## PGE1

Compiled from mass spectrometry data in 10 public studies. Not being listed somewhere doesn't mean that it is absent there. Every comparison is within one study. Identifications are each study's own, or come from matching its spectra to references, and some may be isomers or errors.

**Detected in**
* corpus luteum (Bos taurus); 1 study
* umbilical cord blood plasma (Homo sapiens); 1 study
* blood plasma (Homo sapiens); 1 study
* bronchoalveolar lavage fluid (Macaca mulatta); 1 study
* left lung (Macaca mulatta); 1 study
* right lung (Macaca mulatta); 1 study
* trachea (Macaca mulatta); 1 study
* adipose tissue (Mus musculus); 1 study
* cecal contents (Mus musculus); 1 study
* adipose tissue (Ovis aries); 1 study
* pulmonary artery (Ovis aries); 1 study
* colon (Rattus norvegicus); 1 study
* blood plasma (Rattus norvegicus); 1 study

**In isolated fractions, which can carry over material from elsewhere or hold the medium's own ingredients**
* dermal fibroblasts, culture medium (Mus musculus); 1 study
* bone marrow-derived macrophages, culture medium (Mus musculus); 1 study

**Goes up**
* SACM (1%, 3 h) vs untreated, wild type [supernatants of polarized bone marrow-derived macrophages from female mice (polarization phenotype not specified per column)]: 3.7× (n=4)
* high-fat diet (placebo water) vs chow diet [cecal contents of C57BL/6J mice]: 5.8× (n=3)
* wild-type cPLA2α virus vs CMV control virus, in cPLA2α knockout [culture medium of primary dermal fibroblasts from mice]: 8.1× (n=3)

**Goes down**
* vancomycin vs placebo, both on high-fat diet [cecal contents of 129S6/SvEvTac mice]: 11× (n=4)
* naproxen vs control diet [tumor-adjacent normal colon of male F344 Pirc rats]: 7.9× (n=6)
* EPA-FFA vs control diet [tumor-adjacent normal colon of male F344 Pirc rats]: 2.5× (n=7)
* low-dose TP-252 plus naproxen vs low-dose TP-252 alone [tumor-adjacent normal colon of male F344 Pirc rats]: 6.1× (n=7)
* high-dose TP-252 plus naproxen vs high-dose TP-252 alone [tumor-adjacent normal colon of male F344 Pirc rats]: 5.2× (n=7)
* high-dose TP-252 plus naproxen vs control diet [tumor-adjacent normal colon of male F344 Pirc rats]: 9.6× (n=7)
* 50 nM pyrrophenone vs untreated, wild type [culture medium of primary dermal fibroblasts from mice]: 6.3× (n=3)